# Schizosaccharomyces pombe eif3h (Eukaryotic translation initiation factor 3 subunit H)

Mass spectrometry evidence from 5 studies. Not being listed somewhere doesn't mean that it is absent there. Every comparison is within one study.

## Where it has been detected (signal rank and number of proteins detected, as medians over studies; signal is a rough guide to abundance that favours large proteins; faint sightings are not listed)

cultured cells; rank 420 of 1800 (4 studies, 320 to 510)

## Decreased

phosphate-free medium for 8 h vs before starvation [Schizosaccharomyces pombe whole-cell lysates]: 1.6x
phosphate-free medium for 12 h vs before starvation [Schizosaccharomyces pombe whole-cell lysates]: 1.7x
phosphate-free medium for 24 h vs before starvation [Schizosaccharomyces pombe whole-cell lysates]: 2x